**ER membrane protein complex subunit 2 (Os02g0127000) in Oryza sativa**

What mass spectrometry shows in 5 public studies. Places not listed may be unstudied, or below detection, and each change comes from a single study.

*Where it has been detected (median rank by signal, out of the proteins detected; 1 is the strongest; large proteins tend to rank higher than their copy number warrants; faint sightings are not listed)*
  seed; no. 1600 of 6000 (1 study)
  shoot; no. 1500 of 4300 (1 study)
  shoot (Oryza sativa with Rhizoctonia solani); no. 1500 of 4300 (1 study)
  leaf; no. 2000 of 7500 (3 studies, 1500 to 3300)
  seedling; no. 2100 of 4200 (1 study)

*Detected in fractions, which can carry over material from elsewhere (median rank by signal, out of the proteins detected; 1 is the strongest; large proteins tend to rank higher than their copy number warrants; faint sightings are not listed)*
  shoot, extracellular vesicles (Oryza sativa with Rhizoctonia solani); no. 740 of 3300 (1 study)
  shoot, extracellular vesicles; no. 900 of 3900 (1 study)